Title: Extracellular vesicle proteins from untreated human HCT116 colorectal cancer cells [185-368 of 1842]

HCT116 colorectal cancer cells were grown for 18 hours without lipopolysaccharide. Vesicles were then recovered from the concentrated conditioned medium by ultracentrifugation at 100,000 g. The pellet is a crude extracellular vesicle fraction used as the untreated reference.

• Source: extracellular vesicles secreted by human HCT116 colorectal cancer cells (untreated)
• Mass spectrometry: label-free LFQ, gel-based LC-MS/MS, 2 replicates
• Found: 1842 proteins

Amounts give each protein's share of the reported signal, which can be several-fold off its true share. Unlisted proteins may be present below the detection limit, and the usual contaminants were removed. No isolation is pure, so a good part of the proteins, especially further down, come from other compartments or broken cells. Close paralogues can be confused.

• Glutathione S-transferase P (GSTP1) [P09211] | 960 ppm, annotated in: cytoplasm and mitochondrion
• RuvB-like 1 (RUVBL1) [Q9Y265] | 950 ppm, annotated in: nucleus and nucleoplasm
• Tropomyosin alpha-3 chain (TPM3) [P06753] | 950 ppm, annotated in: cytoplasm and cytoskeleton
• Eukaryotic initiation factor 4A-III (EIF4A3) [P38919] | 950 ppm, annotated in: nucleus and cytoplasm
• Lysyl oxidase homolog 2 (LOXL2) [Q9Y4K0] | 940 ppm, annotated in: secreted and extracellular space
• Cullin-associated NEDD8-dissociated protein 1 (CAND1/CAND2) [Q86VP6] | 930 ppm, annotated in: cytoplasm and nucleus
• Protein disulfide-isomerase A4 (PDIA4) [P13667] | 930 ppm, annotated in: endoplasmic reticulum and melanosome
• Coatomer subunit alpha (COPA) [P53621] | 910 ppm, annotated in: cytoplasm and Golgi
• Syndecan-4 (SDC4) [P31431] | 910 ppm, annotated in: membrane and secreted
• AP-2 complex subunit beta (AP2B1) [P63010] | 900 ppm, annotated in: cell membrane and membrane
• Creatine kinase B-type (CKB) [P12277] | 880 ppm, annotated in: cytoplasm and cytosol
• Peroxiredoxin-2 (PRDX2) [P32119] | 880 ppm, seen in 1 of 2, annotated in: cytoplasm
• Small ribosomal subunit protein eS6 (RPS6) [P62753] | 880 ppm, annotated in: cytoplasm and nucleus
• Myosin light polypeptide 6 (MYL6) [P60660] | 880 ppm
• Rab GDP dissociation inhibitor beta (GDI2) [P50395] | 870 ppm, annotated in: cytoplasm and membrane
• F-actin-capping protein subunit beta (CAPZB) [P47756] | 870 ppm, annotated in: cytoplasm and cytoskeleton
• Adenylyl cyclase-associated protein 1 (CAP1/CAP2) [Q01518] | 860 ppm, annotated in: cell membrane
• Nucleolin (NCL) [P19338] | 860 ppm, annotated in: nucleus and nucleolus
• Ras-related protein Rab-7a (RAB7A) [P51149] | 860 ppm, annotated in: cytoplasmic vesicle and phagosome membrane
• Proteolipid protein 2 (PLP2) [Q04941] | 860 ppm, annotated in: membrane
• Spliceosome RNA helicase DDX39B (DDX39B) [Q13838] | 850 ppm, annotated in: nucleus and cytoplasm
• Poly(rC)-binding protein 1 (PCBP1/PCBP4) [Q15365] | 840 ppm, annotated in: nucleus and cytoplasm
• Small ribosomal subunit protein uS11 (RPS14) [P62263] | 840 ppm, annotated in: cytoplasm and nucleus
• Glucose-6-phosphate 1-dehydrogenase (G6PD) [P11413] | 840 ppm, annotated in: cytoplasm and cytosol
• Procollagen-lysine,2-oxoglutarate 5-dioxygenase 1 (PLOD1) [Q02809] | 840 ppm, annotated in: rough endoplasmic reticulum membrane
• 26S proteasome non-ATPase regulatory subunit 11 (PSMD11) [O00231] | 830 ppm, annotated in: nucleus and cytoplasm
• Protocadherin Fat 1 (FAT1) [Q14517] | 830 ppm, annotated in: cell membrane and nucleus
• Ubiquitin-like protein ISG15 (ISG15) [P05161] | 830 ppm, annotated in: cytoplasm and secreted
• Plexin-B2 (PLXNB2) [O15031] | 830 ppm, annotated in: cell membrane
• DNA topoisomerase 1 (TOP1/TOP1MT) [P11387] | 820 ppm, annotated in: nucleus and nucleolus
• Vinculin (VCL) [P18206] | 820 ppm, annotated in: cell membrane and cell junction
• Aspartate--tRNA ligase, cytoplasmic (DARS1) [P14868] | 820 ppm, annotated in: cytoplasm and cytosol
• Lipolysis-stimulated lipoprotein receptor (LSR) [Q86X29] | 820 ppm, annotated in: cell membrane and cell junction
• Actin, alpha skeletal muscle (ACTA1/ACTC1/ACTG2/…) [P68133] | 820 ppm, seen in 1 of 2, annotated in: cytoplasm and cytoskeleton
• 26S proteasome regulatory subunit 7 (PSMC2) [P35998] | 820 ppm, annotated in: cytoplasm
• Large ribosomal subunit protein uL11 (RPL12) [P30050] | 810 ppm, annotated in: cytoplasm
• Destrin (DSTN) [P60981] | 810 ppm
• Transferrin receptor protein 1 (TFRC/TFR2) [P02786] | 810 ppm, annotated in: cell membrane and melanosome
• Multifunctional protein CAD (CAD) [P27708] | 800 ppm, annotated in: cytoplasm and nucleus
• Isoleucine--tRNA ligase, cytoplasmic (IARS1) [P41252] | 790 ppm, annotated in: cytoplasm and cytosol
• Nucleobindin-1 (NUCB1) [Q02818] | 780 ppm, annotated in: Golgi and cytoplasm
• Epidermal growth factor receptor (EGFR) [P00533] | 760 ppm, annotated in: cell membrane and endoplasmic reticulum
• ADP-ribosylation factor 1 (ARF1/ARF3) [P84077] | 760 ppm, annotated in: Golgi and synapse
• 6-phosphogluconate dehydrogenase, decarboxylating (PGD) [P52209] | 750 ppm, annotated in: cytoplasm
• High mobility group protein B1 (HMGB1/HMGB1P1) [P09429] | 750 ppm, annotated in: nucleus and chromosome
• DNA-dependent protein kinase catalytic subunit (PRKDC) [P78527] | 750 ppm, annotated in: nucleus and nucleolus
• Eukaryotic translation initiation factor 3 subunit A (EIF3A) [Q14152] | 740 ppm, annotated in: cytoplasm
• Suppressor of tumorigenicity 14 protein (ST14) [Q9Y5Y6] | 740 ppm, annotated in: membrane
• Ras-related protein Rap-1b (RAP1B/RAP1BL) [P61224] | 740 ppm, annotated in: cell membrane and cytoplasm
• Galectin-3 (LGALS3) [P17931] | 740 ppm, annotated in: cytoplasm and nucleus
• Eukaryotic translation initiation factor 3 subunit C (EIF3C/EIF3CL) [Q99613] | 740 ppm, annotated in: cytoplasm
• Beta-2-microglobulin (B2M) [P61769] | 730 ppm, annotated in: secreted and cell surface
• Proliferation-associated protein 2G4 (PA2G4) [Q9UQ80] | 730 ppm, annotated in: cytoplasm and nucleus
• Ras-related protein Rab-11B (RAB11B/RAB11A) [Q15907] | 730 ppm, annotated in: recycling endosome membrane and cytoplasmic vesicle
• Kinesin-1 heavy chain (KIF5B/KIF5A) [P33176] | 720 ppm, annotated in: cytoplasm and cytoskeleton
• 26S proteasome regulatory subunit 8 (PSMC5) [P62195] | 720 ppm, annotated in: cytoplasm and nucleus
• Immunoglobulin superfamily member 8 (IGSF8) [Q969P0] | 710 ppm, annotated in: cell membrane
• Eukaryotic translation initiation factor 5A-1 (EIF5A/EIF5AL1/EIF5A2) [P63241] | 700 ppm, annotated in: cytoplasm and nucleus
• Metalloproteinase inhibitor 1 (TIMP1) [P01033] | 700 ppm, annotated in: secreted
• Histone H2B type 2-E (H2BC21/H2BC3/H2BC17/…) [Q16778] | 690 ppm, annotated in: nucleus and chromosome
• Splicing factor 3B subunit 3 (SF3B3) [Q15393] | 690 ppm, annotated in: nucleus
• Lactadherin (MFGE8) [Q08431] | 690 ppm, annotated in: membrane and secreted
• 14-3-3 protein eta (YWHAH) [Q04917] | 680 ppm
• Elongation factor 1-delta (EEF1D) [P29692] | 680 ppm, annotated in: nucleus
• Importin-5 (IPO5) [O00410] | 680 ppm, annotated in: cytoplasm and nucleus
• Prostaglandin E synthase 3 (PTGES3) [Q15185] | 670 ppm, annotated in: cytoplasm
• Annexin A7 (ANXA7) [P20073] | 670 ppm
• Plasma membrane calcium-transporting ATPase 1 (ATP2B1/ATP2B2) [P20020] | 670 ppm, annotated in: cell membrane and basolateral cell membrane
• Thrombospondin-1 (THBS1) [P07996] | 660 ppm, annotated in: secreted and cell surface
• Glia-derived nexin (SERPINE2) [P07093] | 660 ppm, annotated in: secreted and extracellular space
• Small ribosomal subunit protein uS10 (RPS20) [P60866] | 660 ppm, annotated in: cytoplasm
• Guanine nucleotide-binding protein G(i) subunit alpha-3 (GNAI3) [P08754] | 650 ppm, annotated in: cytoplasm and cell membrane
• Bifunctional purine biosynthesis protein ATIC (ATIC) [P31939] | 650 ppm, annotated in: cytoplasm and cytosol
• Polyadenylate-binding protein 1 (PABPC1/PABPC3/PABPC5) [P11940] | 650 ppm, annotated in: cytoplasm and stress granule
• Spectrin beta chain, non-erythrocytic 1 (SPTBN1) [Q01082] | 630 ppm, annotated in: cytoplasm and cytoskeleton
• Small ribosomal subunit protein uS15 (RPS13) [P62277] | 630 ppm, seen in 1 of 2, annotated in: cytoplasm and nucleus
• Eukaryotic translation initiation factor 3 subunit B (EIF3B) [P55884] | 630 ppm, annotated in: cytoplasm and stress granule
• Proprotein convertase subtilisin/kexin type 9 (PCSK9) [Q8NBP7] | 630 ppm, annotated in: cytoplasm and secreted
• Inorganic pyrophosphatase (PPA1) [Q15181] | 630 ppm, annotated in: cytoplasm
• Small ribosomal subunit protein eS25 (RPS25) [P62851] | 630 ppm, annotated in: cytoplasm
• Septin-7 (SEPTIN7/SEPTIN14) [Q16181] | 630 ppm, annotated in: cytoplasm and chromosome
• Ras-related protein Rab-5C (RAB5C) [P51148] | 620 ppm, annotated in: cell membrane and early endosome membrane
• Cyclin-dependent kinase 1 (CDK1) [P06493] | 620 ppm, annotated in: nucleus and cytoplasm
• Small ribosomal subunit protein eS12 (RPS12) [P25398] | 620 ppm, annotated in: cytoplasm and nucleus
• Ras-related protein Rap-2b (RAP2B) [P61225] | 620 ppm, annotated in: recycling endosome membrane
• Talin-1 (TLN1) [Q9Y490] | 610 ppm, annotated in: cell projection and ruffle membrane
• Heat shock 70 kDa protein 6 (HSPA6/HSPA7) [P17066] | 610 ppm, seen in 1 of 2
• Inosine-5'-monophosphate dehydrogenase 2 (IMPDH2) [P12268] | 610 ppm, annotated in: cytoplasm and nucleus
• Septin-9 (SEPTIN9) [Q9UHD8] | 610 ppm, annotated in: cytoplasm and cytoskeleton
• S-methyl-5'-thioadenosine phosphorylase (MTAP) [Q13126] | 610 ppm, annotated in: cytoplasm and nucleus
• Histone H2A type 1-C (H2AC6/H2AC25/H2AC4) [Q93077] | 610 ppm, annotated in: nucleus and chromosome
• Alpha-actinin-1 (ACTN1) [P12814] | 610 ppm, annotated in: cytoplasm and cytoskeleton
• Equilibrative nucleoside transporter 1 (SLC29A1) [Q99808] | 600 ppm, annotated in: basolateral cell membrane and apical cell membrane
• DnaJ homolog subfamily A member 1 (DNAJA1) [P31689] | 600 ppm, annotated in: membrane and cytoplasm
• Prominin-1 (PROM1) [O43490] | 600 ppm, annotated in: apical cell membrane and cell projection
• F-actin-capping protein subunit alpha-1 (CAPZA1) [P52907] | 600 ppm, annotated in: cytoplasm and cytoskeleton
• Charged multivesicular body protein 2a (CHMP2A) [O43633] | 600 ppm, annotated in: late endosome membrane and nucleus
• Unconventional myosin-Ib (MYO1B) [O43795] | 590 ppm
• Lysosome-associated membrane glycoprotein 1 (LAMP1) [P11279] | 590 ppm, annotated in: lysosome and endosome membrane
• Parkinson disease protein 7 (PARK7) [Q99497] | 590 ppm, seen in 1 of 2, annotated in: cell membrane and cytoplasm
• Large ribosomal subunit protein eL18 (RPL18) [Q07020] | 590 ppm, annotated in: cytoplasm and cytosol
• Hypoxia up-regulated protein 1 (HYOU1/TEX15) [Q9Y4L1] | 580 ppm, annotated in: endoplasmic reticulum
• Midkine (MDK) [P21741] | 580 ppm, annotated in: secreted
• Puromycin-sensitive aminopeptidase (NPEPPS/NPEPPSL1) [P55786] | 580 ppm, annotated in: cytoplasm and cytosol
• Tumor susceptibility gene 101 protein (TSG101) [Q99816] | 570 ppm, annotated in: cytoplasm and early endosome membrane
• Adenine phosphoribosyltransferase (APRT) [P07741] | 570 ppm, annotated in: cytoplasm
• Peptidyl-prolyl cis-trans isomerase FKBP4 (FKBP4) [Q02790] | 570 ppm, annotated in: cytoplasm and cytosol
• Cell division control protein 42 homolog (CDC42/RHOJ/RHOQ) [P60953] | 570 ppm, annotated in: cell membrane and cytoplasm
• Phosphatidylethanolamine-binding protein 1 (PEBP1) [P30086] | 570 ppm, annotated in: cytoplasm
• BRO1 domain-containing protein BROX (BROX) [Q5VW32] | 570 ppm, annotated in: nucleus
• Eukaryotic translation initiation factor 3 subunit I (EIF3I) [Q13347] | 560 ppm, annotated in: cytoplasm
• Laminin subunit gamma-1 (LAMC1) [P11047] | 560 ppm, annotated in: secreted and extracellular space
• EH domain-containing protein 4 (EHD4) [Q9H223] | 560 ppm, annotated in: early endosome membrane and recycling endosome membrane
• Serine/threonine-protein phosphatase 2A 65 kDa regulatory subunit A alpha isoform (PPP2R1A) [P30153] | 560 ppm, annotated in: cytoplasm and nucleus
• Eukaryotic translation initiation factor 2 subunit 3 (EIF2S3/EIF2S3B) [P41091] | 560 ppm, annotated in: cytoplasm and cytosol
• Arginine--tRNA ligase, cytoplasmic (RARS1) [P54136] | 550 ppm, annotated in: cytoplasm and cytosol
• Glycine--tRNA ligase (GARS1) [P41250] | 550 ppm, annotated in: cytoplasm and cell projection
• Sulfhydryl oxidase 1 (QSOX1) [O00391] | 550 ppm, annotated in: Golgi and secreted
• Disco-interacting protein 2 homolog B (DIP2B) [Q9P265] | 540 ppm, annotated in: cell projection and dendrite
• Protein Niban 2 (NIBAN2) [Q96TA1] | 540 ppm, annotated in: cytoplasm and cytosol
• CD166 antigen (ALCAM) [Q13740] | 540 ppm, annotated in: cell membrane and cell projection
• Golgi apparatus protein 1 (GLG1) [Q92896] | 540 ppm, annotated in: Golgi and cytoplasm
• Heat shock protein 105 kDa (HSPH1) [Q92598] | 530 ppm, annotated in: cytoplasm
• Cystatin-C (CST3) [P01034] | 530 ppm, annotated in: secreted
• Core histone macro-H2A.1 (MACROH2A1) [O75367] | 530 ppm, annotated in: nucleus and chromosome
• Collagen alpha-1(XII) chain (COL12A1) [Q99715] | 530 ppm, annotated in: secreted and extracellular space
• Protein arginine N-methyltransferase 1 (PRMT1) [Q99873] | 530 ppm, annotated in: nucleus and nucleoplasm
• Protein FAM3C (FAM3C) [Q92520] | 520 ppm, annotated in: secreted and cytoplasmic vesicle
• EH domain-containing protein 1 (EHD1) [Q9H4M9] | 520 ppm, annotated in: recycling endosome membrane and early endosome membrane
• Proteasome subunit beta type-6 (PSMB6) [P28072] | 520 ppm, annotated in: cytoplasm and nucleus
• Probable ATP-dependent RNA helicase DDX17 (DDX17) [Q92841] | 510 ppm, annotated in: nucleus and nucleolus
• Proteasome subunit beta type-5 (PSMB5) [P28074] | 510 ppm, annotated in: cytoplasm and nucleus
• Splicing factor 3B subunit 1 (SF3B1) [O75533] | 510 ppm, annotated in: nucleus
• AP-2 complex subunit alpha-1 (AP2A1) [O95782] | 510 ppm, annotated in: cell membrane and membrane
• Nuclear migration protein nudC (NUDC) [Q9Y266] | 510 ppm, annotated in: cytoplasm and cytoskeleton
• DNA damage-binding protein 1 (DDB1) [Q16531] | 500 ppm, annotated in: cytoplasm and nucleus
• Proteasome subunit alpha type-1 (PSMA1) [P25786] | 500 ppm, annotated in: cytoplasm and nucleus
• A-kinase anchor protein 12 (AKAP12) [Q02952] | 500 ppm, annotated in: cytoplasm and cell cortex
• Heterogeneous nuclear ribonucleoprotein L (HNRNPL) [P14866] | 500 ppm, annotated in: nucleus and nucleoplasm
• Interleukin enhancer-binding factor 3 (ILF3) [Q12906] | 500 ppm, annotated in: nucleus and nucleolus
• Choline transporter-like protein 2 (SLC44A2) [Q8IWA5] | 500 ppm, annotated in: cell membrane and mitochondrion
• 26S proteasome regulatory subunit 6B (PSMC4) [P43686] | 500 ppm, annotated in: cytoplasm and nucleus
• 2',3'-cyclic-nucleotide 3'-phosphodiesterase (CNP) [P09543] | 500 ppm, annotated in: membrane and melanosome
• Cytoplasmic FMR1-interacting protein 1 (CYFIP1) [Q7L576] | 490 ppm, annotated in: cytoplasm and perinuclear region
• Small ribosomal subunit protein uS4 (RPS9) [P46781] | 490 ppm, annotated in: cytoplasm and nucleus
• 26S proteasome non-ATPase regulatory subunit 1 (PSMD1) [Q99460] | 490 ppm
• Retinaldehyde dehydrogenase 3 (ALDH1A3/ALDH1A2) [P47895] | 480 ppm, annotated in: cytoplasm
• Integrin alpha-V (ITGAV) [P06756] | 480 ppm, annotated in: cell membrane and cell junction
• General vesicular transport factor p115 (USO1/DENND4C) [O60763] | 480 ppm, annotated in: cytoplasm and cytosol
• Transcription intermediary factor 1-beta (TRIM28) [Q13263] | 480 ppm, annotated in: nucleus
• Eukaryotic translation initiation factor 2 subunit 1 (EIF2S1) [P05198] | 470 ppm, annotated in: cytoplasm and stress granule
• Immunoglobulin superfamily member 3 (IGSF3) [O75054] | 470 ppm, annotated in: membrane
• Protein S100-A6 (S100A6) [P06703] | 470 ppm, annotated in: nucleus and cytoplasm
• Asparagine synthetase [glutamine-hydrolyzing] (ASNS) [P08243] | 470 ppm
• Eukaryotic translation initiation factor 3 subunit L (EIF3L) [Q9Y262] | 470 ppm, annotated in: cytoplasm
• Histone H1.0 (H1-0) [P07305] | 470 ppm, annotated in: nucleus and chromosome
• Proteasome subunit alpha type-6 (PSMA6) [P60900] | 460 ppm, annotated in: cytoplasm and nucleus
• HLA class I histocompatibility antigen, B alpha chain (HLA-B) [P01889] | 460 ppm, annotated in: cell membrane and endoplasmic reticulum
• Septin-2 (SEPTIN2) [Q15019] | 460 ppm, annotated in: cytoplasm and cytoskeleton
• Tubulin beta-3 chain (TUBB3) [Q13509] | 460 ppm, annotated in: cytoplasm and cytoskeleton
• U5 small nuclear ribonucleoprotein 200 kDa helicase (SNRNP200) [O75643] | 460 ppm, annotated in: nucleus
• Threonine--tRNA ligase 1, cytoplasmic (TARS1/TARS2) [P26639] | 460 ppm, annotated in: cytoplasm
• FACT complex subunit SPT16 (SUPT16H) [Q9Y5B9] | 460 ppm, annotated in: nucleus and chromosome
• Desmoplakin (DSP) [P15924] | 450 ppm, annotated in: cell junction and desmosome
• Sodium/potassium-transporting ATPase subunit beta-1 (ATP1B1) [P05026] | 450 ppm, annotated in: cell membrane and apical cell membrane
• Vacuolar protein sorting-associated protein 35 (VPS35) [Q96QK1] | 450 ppm, annotated in: cytoplasm and membrane
• Heterogeneous nuclear ribonucleoprotein F (HNRNPF) [P52597] | 450 ppm, annotated in: nucleus and nucleoplasm
• Eukaryotic translation initiation factor 6 (EIF6) [P56537] | 450 ppm, annotated in: cytoplasm and nucleus
• Vacuolar protein sorting-associated protein 28 homolog (VPS28) [Q9UK41] | 450 ppm, annotated in: cell membrane and late endosome membrane
• POTE ankyrin domain family member E (POTEE/POTEKP) [Q6S8J3] | 450 ppm
• Laminin subunit beta-1 (LAMB1) [P07942] | 450 ppm, annotated in: secreted and extracellular space
• Coronin-1C (CORO1C/CORO6) [Q9ULV4] | 450 ppm, annotated in: cell membrane and cell projection
• Heterogeneous nuclear ribonucleoprotein A3 (HNRNPA3) [P51991] | 450 ppm, annotated in: nucleus
• Stalled ribosome sensor GCN1 (GCN1) [Q92616] | 450 ppm, annotated in: cytoplasm
• Small ribosomal subunit protein eS27 (RPS27) [P42677] | 450 ppm, annotated in: cytoplasm and nucleus
• Laminin subunit alpha-5 (LAMA5) [O15230] | 440 ppm, annotated in: secreted and extracellular space
• Staphylococcal nuclease domain-containing protein 1 (SND1) [Q7KZF4] | 440 ppm, annotated in: cytoplasm and nucleus
• Heterogeneous nuclear ribonucleoprotein H (HNRNPH1) [P31943] | 440 ppm, seen in 1 of 2, annotated in: nucleus and nucleoplasm
• Leucine--tRNA ligase, cytoplasmic (LARS1) [Q9P2J5] | 440 ppm, annotated in: cytoplasm
• Glutamine--fructose-6-phosphate aminotransferase [isomerizing] 1 (GFPT1) [Q06210] | 440 ppm
• Splicing factor, proline- and glutamine-rich (SFPQ) [P23246] | 440 ppm, annotated in: nucleus and cytoplasm
• Large ribosomal subunit protein uL5 (RPL11) [P62913] | 430 ppm, annotated in: nucleus and nucleolus
• ATP-dependent RNA helicase DHX15 (DHX15) [O43143] | 430 ppm, annotated in: nucleus and nucleolus
• Guanine nucleotide-binding protein subunit alpha-13 (GNA13) [Q14344] | 430 ppm, annotated in: cell membrane and melanosome